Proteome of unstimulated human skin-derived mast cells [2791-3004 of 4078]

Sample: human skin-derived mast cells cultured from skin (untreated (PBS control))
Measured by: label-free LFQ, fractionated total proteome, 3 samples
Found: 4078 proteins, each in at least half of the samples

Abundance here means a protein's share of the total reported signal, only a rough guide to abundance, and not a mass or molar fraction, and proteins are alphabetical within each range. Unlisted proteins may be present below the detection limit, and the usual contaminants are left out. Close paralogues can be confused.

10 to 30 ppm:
gene name	description
ABRAXAS2	BRISC complex subunit Abraxas 2
ACAP1	Arf-GAP with coiled-coil, ANK repeat and PH domain-containing protein 1
ADPGK	ADP-dependent glucokinase
ADRM1	Proteasomal ubiquitin receptor ADRM1
ADSS2	Adenylosuccinate synthetase isozyme 2
AKAP17A	A-kinase anchor protein 17A
ALDH1B1	Aldehyde dehydrogenase X, mitochondrial
AP1S2	AP-1 complex subunit sigma-2
APOBEC3C	DNA dC->dU-editing enzyme APOBEC-3C
ARSB	Arylsulfatase B
ATL2	Atlastin-2
ATPAF1	ATP synthase mitochondrial F1 complex assembly factor 1
BAG2	BAG family molecular chaperone regulator 2
BRK1	Protein BRICK1
BST1	ADP-ribosyl cyclase/cyclic ADP-ribose hydrolase 2
BYSL	Bystin
CD276	CD276 antigen
CDC42SE2	CDC42 small effector protein 2
CDK6	Cyclin-dependent kinase 6
CEP131	Centrosomal protein of 131 kDa
CHKB	Choline/ethanolamine kinase
COA6	Cytochrome c oxidase assembly factor 6 homolog
COLGALT1	Procollagen galactosyltransferase 1
COPS7A	COP9 signalosome complex subunit 7a
COPS8	COP9 signalosome complex subunit 8
COX7A2L	Cytochrome c oxidase subunit 7A2-like, mitochondrial
CRBN	Protein cereblon
CTSZ	Cathepsin Z
CYB5A	Cytochrome b5
CYP51A1	Lanosterol 14-alpha demethylase
DAP3	Small ribosomal subunit protein mS29
DARS2	Aspartate--tRNA ligase, mitochondrial
DDX50	ATP-dependent RNA helicase DDX50
DHX38	Pre-mRNA-splicing factor ATP-dependent RNA helicase PRP16
DNAAF10	Dynein axonemal assembly factor 10
DNAJC11	DnaJ homolog subfamily C member 11
DNPEP	Aspartyl aminopeptidase
EDC4	Enhancer of mRNA-decapping protein 4
EMC1	ER membrane protein complex subunit 1
ERC1	ELKS/Rab6-interacting/CAST family member 1
ETV6	Transcription factor ETV6
EXOC6	Exocyst complex component 6
FIP1L1	Pre-mRNA 3'-end-processing factor FIP1
FIS1	Mitochondrial fission 1 protein
FLI1	Friend leukemia integration 1 transcription factor
FNBP4	Formin-binding protein 4
FOXK1	Forkhead box protein K1
FRG1	Protein FRG1
FRY	Protein furry homolog
FTSJ3	pre-rRNA 2'-O-ribose RNA methyltransferase FTSJ3
GAPVD1	GTPase-activating protein and VPS9 domain-containing protein 1
GCC2	GRIP and coiled-coil domain-containing protein 2
GGA3	ADP-ribosylation factor-binding protein GGA3
GHDC	GH3 domain-containing protein
GTF2A1	Transcription initiation factor IIA subunit 1
H1-3	Histone H1.3
H1-4	Histone H1.4
HAUS6	HAUS augmin-like complex subunit 6
HINT3	Adenosine 5'-monophosphoramidase HINT3
HLTF	Helicase-like transcription factor
HM13	Signal peptide peptidase
HMOX1	Heme oxygenase 1
HS1BP3	HCLS1-binding protein 3
HSDL1	Inactive hydroxysteroid dehydrogenase-like protein 1
HSPE1-MOB4	10 kDa heat shock protein, mitochondrial
IDUA	Alpha-L-iduronidase
IGF2R	Cation-independent mannose-6-phosphate receptor
IL18	Interleukin-18
ILKAP	Integrin-linked kinase-associated serine/threonine phosphatase 2C
IMPACT	Protein IMPACT
INTS4	Integrator complex subunit 4
ITPRIP	Inositol 1,4,5-trisphosphate receptor-interacting protein
KRR1	KRR1 small subunit processome component homolog
LARP4B	La-related protein 4B
LAS1L	Ribosomal biogenesis protein LAS1L
LAT2	Linker for activation of T-cells family member 2
LEMD3	Inner nuclear membrane protein Man1
LIG1	DNA ligase 1
LIMD2	LIM domain-containing protein 2
LMBRD1	Lysosomal cobalamin transport escort protein LMBD1
LSM7	U6 snRNA-associated Sm-like protein LSm7
LTC4S	Leukotriene C4 synthase
MAGT1	Dolichyl-diphosphooligosaccharide--protein glycosyltransferase subunit MAGT1
MAP3K3	Mitogen-activated protein kinase kinase kinase 3
MAPKAPK3	MAP kinase-activated protein kinase 3
MCMBP	Mini-chromosome maintenance complex-binding protein
MEAK7	MTOR-associated protein MEAK7
MRPL22	Large ribosomal subunit protein uL22m
MRPL3	Large ribosomal subunit protein uL3m
MRPS23	Small ribosomal subunit protein mS23
MYBBP1A	Myb-binding protein 1A
MYH8	Myosin-8
NAGLU	Alpha-N-acetylglucosaminidase
NCLN	BOS complex subunit NCLN
NCS1	Neuronal calcium sensor 1
NDE1/NDEL1	Nuclear distribution protein nudE homolog 1
NFS1	Cysteine desulfurase
NFU1	NFU1 iron-sulfur cluster scaffold homolog, mitochondrial
NKTR	NK-tumor recognition protein
NOLC1	Nucleolar and coiled-body phosphoprotein 1
NOP16	Nucleolar protein 16
NR3C1	Glucocorticoid receptor
NUP35	Nucleoporin NUP35
NUP37	Nucleoporin Nup37
PARP9	Protein mono-ADP-ribosyltransferase PARP9
PATL1	Protein PAT1 homolog 1
PDHX	Pyruvate dehydrogenase protein X component, mitochondrial
PES1	Pescadillo homolog
PHF5A	PHD finger-like domain-containing protein 5A
PHKB	Phosphorylase b kinase regulatory subunit beta
PIK3C2B	Phosphatidylinositol 4-phosphate 3-kinase C2 domain-containing subunit beta
PIK3R6	Phosphoinositide 3-kinase regulatory subunit 6
PIN4	Peptidyl-prolyl cis-trans isomerase NIMA-interacting 4
PLEKHA2	Pleckstrin homology domain-containing family A member 2
PLXNA1	Plexin-A1
POFUT1	GDP-fucose protein O-fucosyltransferase 1
POGLUT3	Protein O-glucosyltransferase 3
PPP1R14B	Protein phosphatase 1 regulatory subunit 14B
PPP4C	Serine/threonine-protein phosphatase 4 catalytic subunit
PRKACA	cAMP-dependent protein kinase catalytic subunit alpha
PSAT1	Phosphoserine aminotransferase
PTGR1	Prostaglandin reductase 1
PTP4A2	Protein tyrosine phosphatase type IVA 2
QTRT2	Queuine tRNA-ribosyltransferase accessory subunit 2
RAB22A	Ras-related protein Rab-22A
RAB4B	Ras-related protein Rab-4B
RAB5A	Ras-related protein Rab-5A
RALBP1	RalA-binding protein 1
RAMAC	RNA guanine-N7 methyltransferase activating subunit
RASSF5	Ras association domain-containing protein 5
RBM12B	RNA-binding protein 12B
RBM28	RNA-binding protein 28
RDH14	Retinol dehydrogenase 14
RER1	Protein RER1
RINT1	RAD50-interacting protein 1
RIPK3	Receptor-interacting serine/threonine-protein kinase 3
RNASEH2B	Ribonuclease H2 subunit B
RRAS	Ras-related protein R-Ras
RSF1	Remodeling and spacing factor 1
SDAD1	Protein SDA1 homolog
SEC24B	Protein transport protein Sec24B
SEH1L	Nucleoporin SEH1
SH3BP5L	SH3 domain-binding protein 5-like
SIRT1	NAD-dependent protein deacetylase sirtuin-1
SLC16A3	Monocarboxylate transporter 4
SLC27A3	Long-chain fatty acid transport protein 3
SLC30A5	Proton-coupled zinc antiporter SLC30A5
SLC35B2	Adenosine 3'-phospho 5'-phosphosulfate transporter 1
SLC44A2	Choline transporter-like protein 2
SNX17	Sorting nexin-17
SNX8	Sorting nexin-8
SPEN	Msx2-interacting protein
SRGAP3	SLIT-ROBO Rho GTPase-activating protein 3
SRSF11	Serine/arginine-rich splicing factor 11
STK17B	Serine/threonine-protein kinase 17B
STK3	Serine/threonine-protein kinase 3
STT3B	Dolichyl-diphosphooligosaccharide--protein glycosyltransferase subunit STT3B
SURF6	Surfeit locus protein 6
TACC3	Transforming acidic coiled-coil-containing protein 3
TAPBP	Tapasin
TFRC	Transferrin receptor protein 1
THG1L	Probable tRNA(His) guanylyltransferase
TMA16	Translation machinery-associated protein 16
TMED5	Transmembrane emp24 domain-containing protein 5
TMEM126A	Transmembrane protein 126A
TMEM192	Transmembrane protein 192
TMEM245	Transmembrane protein 245
TMX2	Thioredoxin-related transmembrane protein 2
TOE1	Target of EGR1 protein 1
TOMM22	Mitochondrial import receptor subunit TOM22 homolog
TOR1A	Torsin-1A
TRIM34/TRIM6	E3 ubiquitin-protein ligase TRIM34
TRIP12	E3 ubiquitin-protein ligase TRIP12
TRMT112	Multifunctional methyltransferase subunit TRM112-like protein
TRMT1L	tRNA (guanine(27)-N(2))-dimethyltransferase
TSC22D4	TSC22 domain family protein 4
TTC7B	Tetratricopeptide repeat protein 7B
TTLL3	Tubulin tyrosine ligase like 3
UBE2O	(E3-independent) E2 ubiquitin-conjugating enzyme
UBQLN4	Ubiquilin-4
UBXN4	UBX domain-containing protein 4
UBXN6	UBX domain-containing protein 6
USP47	Ubiquitin carboxyl-terminal hydrolase 47
VPS52	Vacuolar protein sorting-associated protein 52 homolog
WRNIP1	ATPase WRNIP1
ZC3H14	Zinc finger CCCH domain-containing protein 14
ZNF326	DBIRD complex subunit ZNF326
ZNF618	Zinc finger protein 618

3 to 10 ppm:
gene	description
AP1G2	AP-1 complex subunit gamma-like 2
APOL2	Apolipoprotein L2
BRD3	Bromodomain-containing protein 3
CASP8	Caspase-8
CNOT10	CCR4-NOT transcription complex subunit 10
CRELD2	Protein disulfide isomerase CRELD2
DOP1B	Protein DOP1B
EHBP1L1	EH domain-binding protein 1-like protein 1
EIF2B2	Translation initiation factor eIF2B subunit beta
GORASP2	Golgi reassembly-stacking protein 2
MAP1S	Microtubule-associated protein 1S
MAP4K5	Mitogen-activated protein kinase kinase kinase kinase 5
MCFD2	Multiple coagulation factor deficiency protein 2
MPST	3-mercaptopyruvate sulfurtransferase
MRPL17	Large ribosomal subunit protein bL17m
MVD	Diphosphomevalonate decarboxylase
PIK3R2	Phosphatidylinositol 3-kinase regulatory subunit beta
PPIG	Peptidyl-prolyl cis-trans isomerase G
RIF1	Telomere-associated protein RIF1
SAFB2	Scaffold attachment factor B2
SEMA4D	Semaphorin-4D
TAB1	TGF-beta-activated kinase 1 and MAP3K7-binding protein 1
TBC1D24	TBC1 domain family member 24
TMEM109	Voltage-gated monoatomic cation channel TMEM109
TMEM63A	Mechanosensitive cation channel TMEM63A
USP25	Ubiquitin carboxyl-terminal hydrolase 25